CFI (Complement factor I) in Equus caballus

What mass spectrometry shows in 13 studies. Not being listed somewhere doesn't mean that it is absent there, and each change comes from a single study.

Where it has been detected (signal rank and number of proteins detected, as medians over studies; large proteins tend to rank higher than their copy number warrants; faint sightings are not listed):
deep digital flexor tendon: #260 of 3900 (1 study)
synovial fluid: #85 of 420 (2 studies, 49 to 120)
articular cartilage: #260 of 3000 (1 study)
superficial digital flexor tendon: #320 of 4600 (1 study)
uterine fluid: #95 of 360 (1 study)
blood plasma: #54 of 110 (2 studies, 42 to 66)
peritoneal fluid: #57 of 100 (1 study)
common digital extensor tendon: #500 of 3800 (1 study)
dental pulp: #290 of 880 (1 study)
right atrium: #880 of 3900 (2 studies, 700 to 1100)
endometrium: #640 of 2000 (1 study)
left atrium: #790 of 3100 (3 studies, 450 to 1100)
right ventricle: #1200 of 4600 (1 study)
left ventricle: #1300 of 3600 (2 studies, 1000 to 1600)

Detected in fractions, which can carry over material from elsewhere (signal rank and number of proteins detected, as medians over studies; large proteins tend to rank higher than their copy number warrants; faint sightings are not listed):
blood plasma, depleted of abundant proteins: #50 of 930 (1 study)

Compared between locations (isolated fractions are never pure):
Equus caballus | deep digital flexor tendon vs common digital extensor tendon | 2.1-fold higher (n=19)
Equus caballus | superficial digital flexor tendon vs common digital extensor tendon | 1.8-fold higher (n=19)